# Streptomyces coelicolor Secreted protein (SCO1793)

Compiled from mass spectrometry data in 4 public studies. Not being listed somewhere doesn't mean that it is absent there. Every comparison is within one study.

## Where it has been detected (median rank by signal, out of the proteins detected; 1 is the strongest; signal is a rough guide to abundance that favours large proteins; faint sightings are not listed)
cultured cells  #370 of 1900 (4 studies, 220 to 560)

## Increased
strain 2H1A vs wild type [Streptomyces coelicolor colonies grown on SFM agar]: 1.7x (n=3)
strain 8H1B vs wild type [Streptomyces coelicolor colonies grown on SFM agar]: 2x (n=3)
strain 9H1B vs wild type [Streptomyces coelicolor colonies grown on SFM agar]: 1.8x (n=3)